Membrane-enriched fraction of Bacillus subtilis 168 after subtilin-induced IsaA production versus uninduced cells

Bacillus subtilis 168 carrying the spaRK regulators and plasmid pRAG3::isaA was induced for 2 h with subtilin-containing culture supernatant, which drives secretion of the staphylococcal antigen IsaA. Control cultures received no inducer. Membranes were pelleted by ultracentrifugation and washed with high salt and alkaline carbonate. The result is a crude membrane preparation that still carries many cytoplasmic proteins.

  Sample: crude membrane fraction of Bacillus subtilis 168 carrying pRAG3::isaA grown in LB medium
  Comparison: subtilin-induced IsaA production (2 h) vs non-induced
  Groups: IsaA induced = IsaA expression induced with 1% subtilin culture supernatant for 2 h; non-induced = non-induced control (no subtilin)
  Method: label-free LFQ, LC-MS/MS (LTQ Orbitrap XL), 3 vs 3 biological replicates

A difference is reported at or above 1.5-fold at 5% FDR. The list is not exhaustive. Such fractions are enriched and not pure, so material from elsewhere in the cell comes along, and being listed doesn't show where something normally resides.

Of 789 proteins tested, 39 were higher and 44 lower in “IsaA induced” than in “non-induced”.

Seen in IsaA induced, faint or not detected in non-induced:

| gene | protein name | replicates detected |
| --- | --- | --- |
| yvcR | Uncharacterized ABC transporter ATP-binding protein YvcR | 3/3 |
| yvcS | Uncharacterized ABC transporter permease YvcS | 3/3 |
| liaH | Protein LiaH | 3/3 |
| yxaH | Uncharacterized protein YxaH | 3/3 |
| mccB | Cystathionine gamma-lyase | 3/3 |
| ydcI | Uncharacterized protein YdcI | 3/3 |
| prfB | Peptide chain release factor 2 | 3/3 |
| defB | Peptide deformylase 2 | 3/3 |
| yjoB | Uncharacterized ATPase YjoB | 3/3 |
| glcK | Glucokinase | 3/3 |
| deoC | Deoxyribose-phosphate aldolase | 3/3 |
| murD | UDP-N-acetylmuramoylalanine--D-glutamate ligase | 3/3 |
| pnbA | Para-nitrobenzyl esterase | 3/3 |
| yqzD | Uncharacterized protein YqzD | 3/3 |
| ywnC | Uncharacterized protein YwnC | 3/3 |
| bshB2 | Probable N-acetyl-alpha-D-glucosaminyl L-malate deacetylase 2 | 3/3 |
| topB | DNA topoisomerase 3 | 3/3 |
| purH | Bifunctional purine biosynthesis protein PurH | 3/3 |
| natA | ABC transporter ATP-binding protein NatA | 3/3 |
| hprK | HPr kinase/phosphorylase | 3/3 |
| acuB | Acetoin utilization protein AcuB | 3/3 |
| yvyD | Ribosome hibernation promotion factor | 3/3 |
| yokD | SPbeta prophage-derived aminoglycoside N(3')-acetyltransferase-like protein YokD | 3/3 |
| yojF | Uncharacterized protein YojF | 3/3 |
| degV | Protein DegV | 3/3 |
| yuaE | Uncharacterized protein YuaE | 3/3 |
| rsbRA | RsbT co-antagonist protein RsbRA | 3/3 |
| trhO | tRNA uridine(34) hydroxylase | 3/3 |
| yfhM | AB hydrolase superfamily protein YfhM | 3/3 |
| fmt | Methionyl-tRNA formyltransferase | 3/3 |
| yqaP | Uncharacterized protein YqaP | 3/3 |
| rnr | Ribonuclease R | 3/3 |
| ypoP | Uncharacterized HTH-type transcriptional regulator YpoP | 3/3 |
| ctaB2 | Protoheme IX farnesyltransferase 2 | 3/3 |
| yvbT/ywcH | Uncharacterized protein YvbT | 3/3 |
| sacA | Sucrose-6-phosphate hydrolase | 3/3 |
| yxbB | Uncharacterized protein YxbB | 3/3 |
| ydbT | UPF0699 transmembrane protein YdbT | 3/3 |
| ydiR | Type II restriction enzyme BsuMI component YdiR | 3/3 |

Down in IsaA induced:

| symbol | protein name | fold | consistent replicates |
| --- | --- | --- | --- |
| acoC | Dihydrolipoyllysine-residue acetyltransferase component of acetoin cleaving system | 3.1-fold | 3/3 |
| acoL | Dihydrolipoyl dehydrogenase | 2.8-fold | 3/3 |
| acoA | Acetoin:2,6-dichlorophenolindophenol oxidoreductase subunit alpha | 2.3-fold | 3/3 |

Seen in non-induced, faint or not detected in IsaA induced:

| gene | name | replicates detected |
| --- | --- | --- |
| yhaH | Uncharacterized membrane protein YhaH | 3/3 |
| fadE | Probable acyl-CoA dehydrogenase | 3/3 |
| aimA | Glutamate/serine transporter AimA | 3/3 |
| proB | Glutamate 5-kinase 1 | 3/3 |
| cstA | Peptide transporter CstA | 3/3 |
| etfA | Electron transfer flavoprotein subunit alpha | 3/3 |
| rnz | Ribonuclease Z | 3/3 |
| yodJ | Putative carboxypeptidase YodJ | 3/3 |
| rlmN | Probable dual-specificity RNA methyltransferase RlmN | 3/3 |
| licT | Transcription antiterminator LicT | 3/3 |
| gltA | Glutamate synthase [NADPH] large chain | 3/3 |
| pbuG | Guanine/hypoxanthine permease PbuG | 3/3 |
| appD | Oligopeptide transport ATP-binding protein AppD | 3/3 |
| uppS | Isoprenyl transferase | 3/3 |
| rapB | Response regulator aspartate phosphatase B | 3/3 |
| yqhQ | Uncharacterized protein YqhQ | 3/3 |
| melA | Alpha-galactosidase | 3/3 |
| rocC | Amino-acid permease RocC | 3/3 |
| mtlA | PTS system mannitol-specific EIICB component | 3/3 |
| yugI | General stress protein 13 | 3/3 |
| gabP | Gamma-aminobutyric acid permease | 3/3 |
| comK | Competence transcription factor | 3/3 |
| mreC | Cell shape-determining protein MreC | 3/3 |
| gntP | Gluconate permease | 3/3 |
| mgfK | Gluconeogenesis factor | 3/3 |
| ypsC | Putative RNA methyltransferase YpsC | 3/3 |
| yycH | Two-component system WalR/WalK regulatory protein YycH | 3/3 |
| hemA | Glutamyl-tRNA reductase | 3/3 |
| yoeB | Uncharacterized protein YoeB | 3/3 |
| yuxH | Uncharacterized protein YuxH | 3/3 |
| glvA | Maltose-6'-phosphate glucosidase | 3/3 |
| yqcF | Immunity protein YqcF | 3/3 |
| rapC | Regulatory protein RapC | 3/3 |
| comA | Transcriptional regulatory protein ComA | 3/3 |
| queC | 7-cyano-7-deazaguanine synthase | 3/3 |
| yrkA | UPF0053 protein YrkA | 3/3 |
| yvaQ | Putative sensory transducer protein YvaQ | 3/3 |
| rsfS | Ribosomal silencing factor RsfS | 3/3 |
| pbpB | Penicillin-binding protein 2B | 3/3 |
| ypzJ | Uncharacterized protein YpzJ | 3/3 |
| prkC | Serine/threonine-protein kinase PrkC | 3/3 |

Two proteins of the YvcR/YvcS ABC transporter and LiaH are detected only in induced cells. These belong to responses to cell-envelope-active peptide antibiotics, so the lantibiotic subtilin used as inducer likely drives part of this signal alongside IsaA secretion. Acetoin catabolism enzymes (AcoA, AcoC, AcoL) fall, but these and many other changed proteins are cytoplasmic and reflect carry-over in this crude fraction.